Bos taurus Syntaxin-binding protein 6 (STXBP6) [Q2YDL1]

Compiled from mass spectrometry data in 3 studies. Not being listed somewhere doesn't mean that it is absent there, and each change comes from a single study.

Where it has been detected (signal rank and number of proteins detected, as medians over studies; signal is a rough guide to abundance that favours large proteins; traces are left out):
- milk somatic cells: rank 730 of 1500 (1 study)
- kidney: rank 2700 of 5200 (1 study)
- arcuate nucleus: rank 2900 of 4300 (1 study)